**S100A14 Protein S100-A14 isoform X1, Sus scrofa**

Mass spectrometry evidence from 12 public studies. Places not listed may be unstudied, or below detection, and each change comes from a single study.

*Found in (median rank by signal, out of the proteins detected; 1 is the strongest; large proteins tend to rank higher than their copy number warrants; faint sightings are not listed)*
* caudate nucleus — rank 270 of 5100 (1 study)
* lung — rank 400 of 4600 (1 study)
* pancreatic ductal organoids — rank 640 of 8300 (1 study)
* cerebral cortex — rank 550 of 4600 (1 study)
* distal colon — rank 600 of 3200 (1 study)
* proximal colon — rank 740 of 3500 (1 study)
* vocal fold — rank 800 of 1600 (1 study)
* cecum — rank 1200 of 3500 (1 study)
* stomach fundus — rank 1000 of 2400 (1 study)
* anterior pituitary cells — rank 1800 of 6400 (1 study)
* endometrium — rank 2000 of 5100 (1 study)
* duodenum — rank 1700 of 3500 (1 study)
* stomach pylorus — rank 1600 of 3000 (1 study)
* ileum — rank 1700 of 3300 (1 study)
* lung lower lobe — rank 1800 of 3200 (1 study)
* right atrium — rank 2600 of 5200 (1 study)
* jejunum — rank 2100 of 3500 (1 study)
* lung upper lobe — rank 2000 of 2900 (1 study)
* left atrium — rank 2900 of 5200 (1 study)
* right ventricle — rank 3000 of 5000 (1 study)
* pancreas — rank 4200 of 6900 (1 study)

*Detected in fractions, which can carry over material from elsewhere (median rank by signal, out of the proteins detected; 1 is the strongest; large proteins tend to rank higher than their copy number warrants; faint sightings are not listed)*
* gastric parietal cells, stimulation-associated vesicles — rank 63 of 2400 (1 study)
* gastric parietal cells, tubulovesicles — rank 88 of 2400 (1 study)
* seminal plasma, extracellular vesicles — rank 460 of 1800 (1 study)

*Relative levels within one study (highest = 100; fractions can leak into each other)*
* distal colon 100, proximal colon 65, jejunum 50